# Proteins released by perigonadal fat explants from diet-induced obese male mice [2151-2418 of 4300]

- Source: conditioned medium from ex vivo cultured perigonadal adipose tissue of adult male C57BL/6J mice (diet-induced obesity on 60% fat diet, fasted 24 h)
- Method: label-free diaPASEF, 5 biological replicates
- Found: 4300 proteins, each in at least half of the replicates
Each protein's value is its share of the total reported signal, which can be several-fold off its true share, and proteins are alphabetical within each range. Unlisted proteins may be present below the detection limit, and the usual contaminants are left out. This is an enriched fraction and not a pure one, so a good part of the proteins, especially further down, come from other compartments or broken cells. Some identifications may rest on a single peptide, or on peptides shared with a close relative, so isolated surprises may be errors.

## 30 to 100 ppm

| Gene | Protein id | Protein | Known location |
| --- | --- | --- | --- |
| Aagab | Q8R2R3 | Alpha- and gamma-adaptin-binding protein p34 | cytoplasm and cytosol |
| Adprm | Q99KS6 | Manganese-dependent ADP-ribose/CDP-alcohol diphosphatase |  |
| Afdn | Q9QZQ1 | Afadin | cell junction and adherens junction |
| Agpat3 | Q9D517 | 1-acyl-sn-glycerol-3-phosphate acyltransferase gamma | endoplasmic reticulum and nucleus |
| Aifm2 | Q8BUE4 | Ferroptosis suppressor protein 1 | lipid droplet and cell membrane |
| Aldh1a3 | Q9JHW9 | Retinaldehyde dehydrogenase 3 | cytoplasm |
| Aldob | Q91Y97 | Fructose-bisphosphate aldolase B | cytoplasm and cytosol |
| Alkbh3 | Q8K1E6 | Alpha-ketoglutarate-dependent dioxygenase alkB homolog 3 | nucleus and cytoplasm |
| Anpep | P97449 | Aminopeptidase N | cell membrane |
| Ap3s1 | Q9DCR2 | AP-3 complex subunit sigma-1 | Golgi and cytoplasmic vesicle membrane |
| Api5 | O35841 | Apoptosis inhibitor 5 | nucleus and cytoplasm |
| Arf4 | P61750 | ADP-ribosylation factor 4 | Golgi and membrane |
| Arfgef2 | A2A5R2 | Brefeldin A-inhibited guanine nucleotide-exchange protein 2 | cytoplasm and membrane |
| Arfip2 | Q8K221 | Arfaptin-2 | Golgi |
| Arhgap17 | Q3UIA2 | Rho GTPase-activating protein 17 | membrane and cytoplasm |
| Aspscr1 | Q8VBT9 | Tether containing UBX domain for GLUT4 | endomembrane system and endoplasmic reticulum |
| Atg12 | Q9CQY1 | Ubiquitin-like protein ATG12 | cytoplasm and preautophagosomal structure membrane |
| Atg5 | Q99J83 | Autophagy protein 5 | cytoplasm and preautophagosomal structure membrane |
| Atp1b3 | P97370 | Sodium/potassium-transporting ATPase subunit beta-3 | apical cell membrane and basolateral cell membrane |
| Atp6v1f | Q9D1K2 | V-type proton ATPase subunit F | cytoplasmic vesicle and secretory vesicle |
| Atp9a | O70228 | Probable phospholipid-transporting ATPase IIA | early endosome membrane and recycling endosome membrane |
| Baiap2 | Q8BKX1 | BAR/IMD domain-containing adapter protein 2 | cytoplasm and membrane |
| Bche | Q03311 | Cholinesterase | secreted |
| Bid | P70444 | BH3-interacting domain death agonist | cytoplasm and mitochondrion |
| Bnip3l | Q9Z2F7 | BCL2/adenovirus E1B 19 kDa protein-interacting protein 3-like | nucleus and endoplasmic reticulum |
| Brk1 | Q91VR8 | Protein BRICK1 | cytoplasm and cytoskeleton |
| Bsdc1 | Q80Y55 | BSD domain-containing protein 1 |  |
| C1qb | P14106 | Complement C1q subcomponent subunit B | secreted and cell surface |
| Cbl | P22682 | E3 ubiquitin-protein ligase CBL | cytoplasm and cell membrane |
| Ccdc124 | Q9D8X2 | Coiled-coil domain-containing protein 124 | cytoplasm and cytoskeleton |
| Ccdc43 | Q9CR29 | Coiled-coil domain-containing protein 43 |  |
| Ccdc80 | Q8R2G6 | Coiled-coil domain-containing protein 80 | secreted and extracellular space |
| Ccdc93 | Q7TQK5 | Coiled-coil domain-containing protein 93 | early endosome |
| Ccm2 | Q8K2Y9 | Cerebral cavernous malformations protein 2 homolog | cytoplasm |
| Ccny | Q8BGU5 | Cyclin-Y | cell membrane |
| Cd163 | Q2VLH6 | Scavenger receptor cysteine-rich type 1 protein M130 | secreted and cell membrane |
| Cd34 | Q64314 | Hematopoietic progenitor cell antigen CD34 | membrane |
| Cd47 | Q61735 | Leukocyte surface antigen CD47 | cell membrane |
| Cdc34 | Q8CFI2 | Ubiquitin-conjugating enzyme E2 R1 | cytoplasm and nucleus |
| Cdk5 | P49615 | Cyclin-dependent kinase 5 | nucleus and cytoplasm |
| Cdk6 | Q64261 | Cyclin-dependent kinase 6 | cytoplasm and nucleus |
| Celf2 | Q9Z0H4 | CUGBP Elav-like family member 2 | nucleus and cytoplasm |
| Chd4 | Q6PDQ2 | Chromodomain-helicase-DNA-binding protein 4 | nucleus and cytoplasm |
| Chmp2a | Q9DB34 | Charged multivesicular body protein 2a | late endosome membrane and cytoplasm |
| Chmp3 | Q9CQ10 | Charged multivesicular body protein 3 | cytoplasm and cytosol |
| Chmp4b | Q9D8B3 | Charged multivesicular body protein 4b | cytoplasm and cytosol |
| Chmp5 | Q9D7S9 | Charged multivesicular body protein 5 | cytoplasm and cytosol |
| Ciao1 | Q99KN2 | Probable cytosolic iron-sulfur protein assembly protein CIAO1 | cytoplasm |
| Cidec | P56198 | Lipid transferase CIDEC | lipid droplet and endoplasmic reticulum |
| Clpp | O88696 | ATP-dependent Clp protease proteolytic subunit, mitochondrial | mitochondrion |
| Cmpk2 | Q3U5Q7 | UMP-CMP kinase 2, mitochondrial | mitochondrion |
| Colgalt1 | Q8K297 | Procollagen galactosyltransferase 1 | endoplasmic reticulum |
| Cops7b | Q8BV13 | COP9 signalosome complex subunit 7b | cytoplasm and nucleus |
| Coq9 | Q8K1Z0 | Ubiquinone biosynthesis protein COQ9, mitochondrial | mitochondrion |
| Crot | Q9DC50 | Peroxisomal carnitine O-octanoyltransferase | peroxisome |
| Crym | O54983 | Ketimine reductase mu-crystallin | cytoplasm |
| Csf1 | P07141 | Macrophage colony-stimulating factor 1 | cell membrane and secreted |
| Ctbs | Q8R242 | Di-N-acetylchitobiase | lysosome |
| Ctps1 | P70698 | CTP synthase 1 | cytoplasm and cytosol |
| Cul5 | Q9D5V5 | Cullin-5 | nucleus |
| Cxcl10 | P17515 | C-X-C motif chemokine 10 | secreted |
| Ddrgk1 | Q80WW9 | DDRGK domain-containing protein 1 | endoplasmic reticulum |
| Dek | Q7TNV0 | Protein DEK | nucleus |
| Dhps | Q3TXU5 | Deoxyhypusine synthase |  |
| Dhrs1 | Q99L04 | Dehydrogenase/reductase SDR family member 1 | endoplasmic reticulum |
| Dnajb2 | Q9QYI5 | DnaJ homolog subfamily B member 2 | cytoplasm and nucleus |
| Dnajc1 | Q61712 | DnaJ homolog subfamily C member 1 | endoplasmic reticulum and nucleus |
| Dnase2 | P56542 | Deoxyribonuclease-2-alpha | lysosome |
| Dock2 | Q8C3J5 | Dedicator of cytokinesis protein 2 | endomembrane system and cytoplasm |
| Dpp4 | P28843 | Dipeptidyl peptidase 4 | secreted and cell membrane |
| Eef1akmt1 | Q9CY45 | EEF1A lysine methyltransferase 1 | cytoplasm |
| Efnb1 | P52795 | Ephrin-B1 | cell membrane and membrane raft |
| Efnb2 | P52800 | Ephrin-B2 | cell membrane and cell junction |
| Eif2b4 | Q61749 | Translation initiation factor eIF2B subunit delta | cytoplasm and cytosol |
| Eif2b5 | Q8CHW4 | Translation initiation factor eIF2B subunit epsilon | cytoplasm and cytosol |
| Eif2d | Q61211 | Eukaryotic translation initiation factor 2D | cytoplasm |
| Emilin2 | Q8K482 | EMILIN-2 | secreted and extracellular space |
| Enpep | P16406 | Glutamyl aminopeptidase | cell membrane |
| Epb41 | P48193 | Protein 4.1 | nucleus and cytoplasm |
| Exoc1 | Q8R3S6 | Exocyst complex component 1 | midbody and midbody ring |
| Exosc4 | Q921I9 | Exosome complex component RRP41 | cytoplasm and nucleus |
| F11r | O88792 | Junctional adhesion molecule A | cell junction and tight junction |
| FAM120A | Q6A0A9 | Constitutive coactivator of PPAR-gamma-like protein 1 | cytoplasm and cell membrane |
| Fam3c | Q91VU0 | Protein FAM3C | secreted and cytoplasmic vesicle |
| Fbp2 | P70695 | Fructose-1,6-bisphosphatase isozyme 2 | cell junction and cytoplasm |
| Fech | P22315 | Ferrochelatase, mitochondrial | mitochondrion |
| Fhod1 | Q6P9Q4 | FH1/FH2 domain-containing protein 1 | cytoplasm and cytosol |
| Fkbp15 | Q6P9Q6 | FK506-binding protein 15 | cytoplasm and cell projection |
| Fkbp8 | O35465 | Peptidyl-prolyl cis-trans isomerase FKBP8 | mitochondrion |
| Fkbp9 | Q9Z247 | Peptidyl-prolyl cis-trans isomerase FKBP9 | endoplasmic reticulum |
| Fmo1 | P50285 | Flavin-containing monooxygenase 1 | endoplasmic reticulum |
| Fubp1 | Q91WJ8 | Far upstream element-binding protein 1 | nucleus |
| Fxn | O35943 | Frataxin, mitochondrial | mitochondrion and cytoplasm |
| Galk2 | Q68FH4 | N-acetylgalactosamine kinase |  |
| Gapvd1 | Q6PAR5 | GTPase-activating protein and VPS9 domain-containing protein 1 | membrane and endosome |
| Get4 | Q9D1H7 | Golgi to ER traffic protein 4 homolog | cytoplasm and cytosol |
| Gns | Q8BFR4 | N-acetylglucosamine-6-sulfatase | lysosome |
| Gopc | Q8BH60 | Golgi-associated PDZ and coiled-coil motif-containing protein | cytoplasm and Golgi |
| Gosr2 | O35166 | Golgi SNAP receptor complex member 2 | Golgi and endoplasmic reticulum |
| Gpc4 | P51655 | Glypican-4 | cell membrane and secreted |
| Gsdmd | Q9D8T2 | Gasdermin-D | cytoplasm and cytosol |
| Hcfc1 | Q61191 | Host cell factor 1 | nucleus and cytoplasm |
| Hdac2 | P70288 | Histone deacetylase 2 | nucleus and cytoplasm |
| Hectd1 | Q69ZR2 | E3 ubiquitin-protein ligase HECTD1 |  |
| Heg1 | E9Q7X6 | Protein HEG homolog 1 | cell membrane and cell junction |
| Hikeshi | Q9DD02 | Protein Hikeshi | cytoplasm and cytosol |
| Hook3 | Q8BUK6 | Protein Hook homolog 3 | cytoplasm and cytoskeleton |
| Hras | Q61411 | GTPase HRas | cell membrane and Golgi |
| Hspbp1 | Q99P31 | Hsp70-binding protein 1 |  |
| Htt | P42859 | Huntingtin | cytoplasm and nucleus |
| Icam2 | P35330 | Intercellular adhesion molecule 2 | membrane and cell projection |
| Ifi204 | P0DOV2 | Interferon-activable protein 204 | nucleus and nucleolus |
| Igsf8 | Q8R366 | Immunoglobulin superfamily member 8 | cell membrane |
| Ikbkg | O88522 | NF-kappa-B essential modulator | cytoplasm and nucleus |
| Inpp5k | Q8C5L6 | Inositol polyphosphate 5-phosphatase K | endoplasmic reticulum and cytoplasm |
| Jchain | P01592 | Immunoglobulin J chain | secreted |
| Jpt1 | P97825 | Jupiter microtubule associated homolog 1 | nucleus and cytoplasm |
| Kgd4 | Q9CQX8 | Alpha-ketoglutarate dehydrogenase component 4 | mitochondrion |
| Kif13a | Q9EQW7 | Kinesin-like protein KIF13A | Golgi and cytoplasm |
| Kif1c | O35071 | Kinesin-like protein KIF1C | cytoplasm and cytoskeleton |
| Krt18 | P05784 | Keratin, type I cytoskeletal 18 | nucleus and cytoplasm |
| Lacc1 | Q8BZT9 | Purine nucleoside phosphorylase LACC1 | cytoplasm and nucleus |
| Letm1 | Q9Z2I0 | Mitochondrial proton/calcium exchanger protein | mitochondrion |
| Lpgat1 | Q91YX5 | Acyl-CoA:lysophosphatidylglycerol acyltransferase 1 | endoplasmic reticulum |
| Lrrc57 | Q9D1G5 | Leucine-rich repeat-containing protein 57 | membrane |
| Lsm12 | Q9D0R8 | Protein LSM12 | cytoplasm |
| Map1lc3a | Q91VR7 | Microtubule-associated protein 1 light chain 3 alpha | endomembrane system and cytoplasmic vesicle |
| Mapre2 | Q8R001 | Microtubule-associated protein RP/EB family member 2 | cytoplasm and cytoskeleton |
| Matr3 | Q8K310 | Matrin-3 | nucleus |
| Mea1 | Q64327 | Male-enhanced antigen 1 |  |
| Metap1 | Q8BP48 | Methionine aminopeptidase 1 | cytoplasm |
| Mfap5 | Q9QZJ6 | Microfibrillar-associated protein 5 | secreted and extracellular space |
| Mical1 | Q8VDP3 | [F-actin]-monooxygenase MICAL1 | cytoplasm and cytoskeleton |
| Mindy2 | Q6PDI6 | Ubiquitin carboxyl-terminal hydrolase MINDY-2 |  |
| Mmp12 | P34960 | Macrophage metalloelastase | secreted and extracellular space |
| Mpp7 | Q8BVD5 | MAGUK p55 subfamily member 7 | membrane and lateral cell membrane |
| Mtco2 | P00405 | Cytochrome c oxidase subunit 2 | mitochondrion |
| Mtr | A6H5Y3 | Methionine synthase | cytoplasm |
| Mup3 | P04939 | Major urinary protein 3 | secreted |
| Myl1 | P05977 | Myosin light chain 1/3, skeletal muscle isoform |  |
| Naa10 | Q9QY36 | N-alpha-acetyltransferase 10 | cytoplasm and nucleus |
| Naprt | Q8CC86 | Nicotinate phosphoribosyltransferase | cytoplasm and cytosol |
| Natd1 | Q9DBW3 | Protein NATD1 |  |
| Neo1 | P97798 | Neogenin | cell membrane |
| Nmi | O35309 | N-myc-interactor | cytoplasm and nucleus |
| Nrbp2 | Q91V36 | Nuclear receptor-binding protein 2 | cytoplasm |
| Nudt12 | Q9DCN1 | NAD-capped RNA hydrolase NUDT12 | cytoplasm and peroxisome |
| Nudt4 | Q8R2U6 | Diphosphoinositol polyphosphate phosphohydrolase 2 | cytoplasm |
| Numa1 | E9Q7G0 | Nuclear mitotic apparatus protein 1 | nucleus and nucleoplasm |
| Osbpl1a | Q91XL9 | Oxysterol-binding protein-related protein 1 | late endosome |
| Parp1 | P11103 | Poly [ADP-ribose] polymerase 1 | chromosome and nucleus |
| Pcyox1 | Q9CQF9 | Prenylcysteine oxidase 1 | lysosome |
| Pde6d | O55057 | Retinal rod rhodopsin-sensitive cGMP 3',5'-cyclic phosphodiesterase subunit delta | cytoplasm and cytosol |
| Pef1 | Q8BFY6 | Peflin | cytoplasm and endoplasmic reticulum |
| Pfas | Q5SUR0 | Phosphoribosylformylglycinamidine synthase | cytoplasm |
| Pfdn5 | Q9WU28 | Prefoldin subunit 5 | nucleus |
| Pgrmc2 | Q80UU9 | Membrane-associated progesterone receptor component 2 | membrane and nucleus |
| Phykpl | Q8R1K4 | 5-phosphohydroxy-L-lysine phospho-lyase | mitochondrion |
| Pi4ka | E9Q3L2 | Phosphatidylinositol 4-kinase alpha | cytoplasm and cell membrane |
| Pih1d1 | Q9CQJ2 | PIH1 domain-containing protein 1 | nucleus |
| Pik3r1 | P26450 | Phosphatidylinositol 3-kinase regulatory subunit alpha |  |
| Pkn1 | P70268 | Serine/threonine-protein kinase N1 | cytoplasm and nucleus |
| Plac9 | Q8K262 | Placenta-specific protein 9 | secreted |
| Plcg1 | Q62077 | 1-phosphatidylinositol 4,5-bisphosphate phosphodiesterase gamma-1 | cell projection and lamellipodium |
| Plekho2 | Q8K124 | Pleckstrin homology domain-containing family O member 2 |  |
| Plin2 | P43883 | Perilipin-2 | membrane and lipid droplet |
| Pmpca | Q9DC61 | Mitochondrial-processing peptidase subunit alpha | mitochondrion |
| Ppl | Q9R269 | Periplakin | cell junction and desmosome |
| Ppm1g | Q61074 | Protein phosphatase 1G | nucleus and membrane |
| Ppp1r18 | Q8BQ30 | Phostensin | cytoplasm and cytoskeleton |
| Ppp2cb | P62715 | Serine/threonine-protein phosphatase 2A catalytic subunit beta isoform | cytoplasm and nucleus |
| Ppp2r5c | Q60996 | Serine/threonine-protein phosphatase 2A 56 kDa regulatory subunit gamma isoform | nucleus and chromosome |
| Ppp4c | P97470 | Serine/threonine-protein phosphatase 4 catalytic subunit | cytoplasm and nucleus |
| Ppp4r2 | Q0VGB7 | Serine/threonine-protein phosphatase 4 regulatory subunit 2 | cytoplasm and cytoskeleton |
| Ppp6c | Q9CQR6 | Serine/threonine-protein phosphatase 6 catalytic subunit | mitochondrion and cytoplasm |
| Ppp6r1 | Q7TSI3 | Serine/threonine-protein phosphatase 6 regulatory subunit 1 | cytoplasm |
| Prcp | Q7TMR0 | Lysosomal Pro-X carboxypeptidase | lysosome |
| Prdx4 | O08807 | Peroxiredoxin-4 | cytoplasm and endoplasmic reticulum |
| Prkab1 | Q9R078 | 5'-AMP-activated protein kinase subunit beta-1 |  |
| Prkab2 | Q6PAM0 | 5'-AMP-activated protein kinase subunit beta-2 |  |
| Prkacb | P68181 | cAMP-dependent protein kinase catalytic subunit beta | cytoplasm and cell membrane |
| Prorsd1 | Q9D820 | Prolyl-tRNA synthetase associated domain-containing protein 1 |  |
| Prss23 | Q9D6X6 | Serine protease 23 | secreted |
| Psmg1 | Q9JK23 | Proteasome assembly chaperone 1 | cytoplasm and endoplasmic reticulum |
| Pten | O08586 | Phosphatidylinositol 3,4,5-trisphosphate 3-phosphatase and dual-specificity protein phosphatase PTEN | cytoplasm and nucleus |
| Ptpn1 | P35821 | Tyrosine-protein phosphatase non-receptor type 1 | endoplasmic reticulum |
| Ptpn23 | Q6PB44 | Tyrosine-protein phosphatase non-receptor type 23 | nucleus and cytoplasm |
| Ptprg | Q05909 | Receptor-type tyrosine-protein phosphatase gamma | membrane |
| Pxn | Q8VI36 | Paxillin | cytoplasm and cytoskeleton |
| Rab10 | P61027 | Ras-related protein Rab-10 | cytoplasmic vesicle membrane and Golgi |
| Rab34 | Q64008 | Ras-related protein Rab-34 | cytoplasm and Golgi |
| Rbbp4 | Q60972 | Histone-binding protein RBBP4 | nucleus and chromosome |
| Rbp7 | Q9EPC5 | Retinoid-binding protein 7 | cytoplasm |
| Rcc1 | Q8VE37 | Regulator of chromosome condensation | nucleus and chromosome |
| Rcn1 | Q05186 | Reticulocalbin-1 | endoplasmic reticulum |
| Rcn2 | Q8BP92 | Reticulocalbin-2 | endoplasmic reticulum |
| Rcn3 | Q8BH97 | Reticulocalbin-3 | endoplasmic reticulum |
| Reep6 | Q9JM62 | Receptor expression-enhancing protein 6 | endoplasmic reticulum and cytoplasmic vesicle |
| RO60 | O08848 | RNA-binding protein Ro60 | cytoplasm |
| Robo4 | Q8C310 | Roundabout homolog 4 |  |
| Rp2 | Q9EPK2 | Protein XRP2 | cell membrane and cell projection |
| Rpl26 | P61255 | Large ribosomal subunit protein uL24 | cytoplasm |
| Rraga | Q80X95 | Ras-related GTP-binding protein A | cytoplasm and nucleus |
| S100a16 | Q9D708 | Protein S100-A16 | nucleus and nucleolus |
| Scfd2 | Q8BTY8 | Sec1 family domain-containing protein 2 |  |
| Scyl2 | Q8CFE4 | SCY1-like protein 2 | cytoplasmic vesicle and clathrin-coated vesicle |
| Sdc4 | O35988 | Syndecan-4 | membrane and secreted |
| Sf3b1 | Q99NB9 | Splicing factor 3B subunit 1 | nucleus |
| Sf3b6 | P59708 | Splicing factor 3B subunit 6 | nucleus |
| Sh2b2 | Q9JID9 | SH2B adapter protein 2 | cytoplasm and cell membrane |
| Sil1 | Q9EPK6 | Nucleotide exchange factor SIL1 | endoplasmic reticulum |
| Sirt5 | Q8K2C6 | NAD-dependent protein deacylase sirtuin-5, mitochondrial | mitochondrion and cytoplasm |
| Slc25a5 | P51881 | ADP/ATP translocase 2 | mitochondrion and membrane |
| Slc4a2 | P13808 | Anion exchange protein 2 | apical cell membrane and basolateral cell membrane |
| Smap | Q9R0P4 | Small acidic protein |  |
| Smap1 | Q91VZ6 | Stromal membrane-associated protein 1 | cell membrane |
| Smap2 | Q7TN29 | Stromal membrane-associated protein 2 | cytoplasm |
| Snapin | Q9Z266 | SNARE-associated protein Snapin | membrane and cytoplasm |
| Snrpd1 | P62315 | Small nuclear ribonucleoprotein Sm D1 | cytoplasm and cytosol |
| Snx27 | Q3UHD6 | Sorting nexin-27 | early endosome membrane and cytoplasm |
| Spg21 | Q9CQC8 | Maspardin | cytoplasm |
| Sri | Q6P069 | Sorcin | cytoplasm and sarcoplasmic reticulum membrane |
| Ssbp1 | Q9CYR0 | Single-stranded DNA-binding protein, mitochondrial | mitochondrion |
| Ssrp1 | Q08943 | FACT complex subunit SSRP1 | nucleus and chromosome |
| Stat5a | P42230 | Signal transducer and activator of transcription 5A | cytoplasm and nucleus |
| Stub1 | Q9WUD1 | E3 ubiquitin-protein ligase CHIP | cytoplasm and nucleus |
| Stx6 | Q9JKK1 | Syntaxin-6 | Golgi and recycling endosome membrane |
| Tbc1d15 | Q9CXF4 | TBC1 domain family member 15 | cytoplasm |
| Tbc1d22a | Q8R5A6 | TBC1 domain family member 22A |  |
| Tgfbr1 | Q64729 | TGF-beta receptor type-1 | cell membrane and cell junction |
| Thy1 | P01831 | Thy-1 membrane glycoprotein | cell membrane |
| Thyn1 | Q91YJ3 | Thymocyte nuclear protein 1 | nucleus |
| Timm44 | O35857 | Mitochondrial import inner membrane translocase subunit TIM44 | mitochondrion |
| Tma7 | Q8K003 | Translation machinery-associated protein 7 |  |
| Tmlhe | Q91ZE0 | Trimethyllysine dioxygenase, mitochondrial | mitochondrion |
| Tmsb10 | Q6ZWY8 | Thymosin beta-10 | cytoplasm and cytoskeleton |
| Tnfrsf1a | P25118 | Tumor necrosis factor receptor superfamily member 1A | cell membrane and Golgi |
| Tnpo3 | Q6P2B1 | Transportin-3 | nucleus and cytoplasm |
| Tomm34 | Q9CYG7 | Mitochondrial import receptor subunit TOM34 | cytoplasm and mitochondrion |
| Tor1aip1 | Q921T2 | Torsin-1A-interacting protein 1 | nucleus |
| Tpr | F6ZDS4 | Nucleoprotein TPR | nucleus and nuclear pore complex |
| Trappc2 | Q9CQP2 | Trafficking protein particle complex subunit 2 | cytoplasm and perinuclear region |
| Trappc2l | Q9JME7 | Trafficking protein particle complex subunit 2-like protein | cytoplasm and perinuclear region |
| Trip12 | G5E870 | E3 ubiquitin-protein ligase TRIP12 | nucleus and nucleoplasm |
| Trmt112 | Q9DCG9 | Multifunctional methyltransferase subunit TRM112-like protein | nucleus and nucleoplasm |
| Tsr2 | Q8C8T8 | Pre-rRNA-processing protein TSR2 homolog |  |
| Txnl4a | P83877 | Thioredoxin-like protein 4A | nucleus |
| Uba6 | Q8C7R4 | Ubiquitin-like modifier-activating enzyme 6 |  |
| Ubac1 | Q8VDI7 | Ubiquitin-associated domain-containing protein 1 | cytoplasm |
| Ube2m | P61082 | NEDD8-conjugating enzyme Ubc12 |  |
| Ube2q1 | Q7TSS2 | Ubiquitin-conjugating enzyme E2 Q1 | nucleus and cell projection |
| Uchl1 | Q9R0P9 | Ubiquitin carboxyl-terminal hydrolase isozyme L1 | cytoplasm and endoplasmic reticulum |
| Ufl1 | Q8CCJ3 | E3 UFM1-protein ligase 1 | endoplasmic reticulum and cytoplasm |
| Ufsp2 | Q99K23 | Ufm1-specific protease 2 | endoplasmic reticulum and cytoplasm |
| Usp15 | Q8R5H1 | Ubiquitin carboxyl-terminal hydrolase 15 | cytoplasm and nucleus |
| Usp24 | B1AY13 | Ubiquitin carboxyl-terminal hydrolase 24 |  |
| Usp25 | P57080 | Ubiquitin carboxyl-terminal hydrolase 25 | cytoplasm and nucleus |
| Vamp3 | P63024 | Vesicle-associated membrane protein 3 | early endosome membrane and recycling endosome membrane |
| Vnn1 | Q9Z0K8 | Pantetheinase | cell membrane |
| Vps16 | Q920Q4 | Vacuolar protein sorting-associated protein 16 homolog | late endosome membrane and lysosome |
| Vps26c | O35075 | Vacuolar protein sorting-associated protein 26C | endosome |
| Vps39 | Q8R5L3 | Vam6/Vps39-like protein | cytoplasm and lysosome |
| Vps4b | P46467 | Vacuolar protein sorting-associated protein 4B | late endosome membrane |
| Vwf | Q8CIZ8 | von Willebrand factor | secreted and extracellular space |
| Washc2 | Q6PGL7 | WASH complex subunit 2 | early endosome membrane and cell membrane |
| Wdr13 | Q91V09 | WD repeat-containing protein 13 | nucleus |
| Wdr37 | Q8CBE3 | WD repeat-containing protein 37 | cytoplasm and nucleus |
| Xpnpep3 | B7ZMP1 | Xaa-Pro aminopeptidase 3 | mitochondrion and cytoplasm |